== TG 18:0_18:2_20:3 ==

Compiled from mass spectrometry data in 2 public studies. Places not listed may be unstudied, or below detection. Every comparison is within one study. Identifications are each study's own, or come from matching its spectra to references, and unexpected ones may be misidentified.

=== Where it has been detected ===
- whole organism (Caenorhabditis elegans): 1 study
- blood plasma (Homo sapiens): 1 study

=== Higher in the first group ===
- blood plasma of adult human donors; diabetic kidney disease vs healthy control: 1.7x (n=15)
- whole Caenorhabditis elegans worms fed RNAi bacteria; ncl-1 RNAi vs control RNAi, day 12 of adulthood: 1.7x (n=5)
- whole Caenorhabditis elegans worms fed RNAi bacteria; day 12 vs day 2 of adulthood, control RNAi: 2.9x (n=5)

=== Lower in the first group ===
- whole Caenorhabditis elegans worms fed RNAi bacteria; tif-IA RNAi vs control RNAi, day 12 of adulthood: 1.6x (n=5)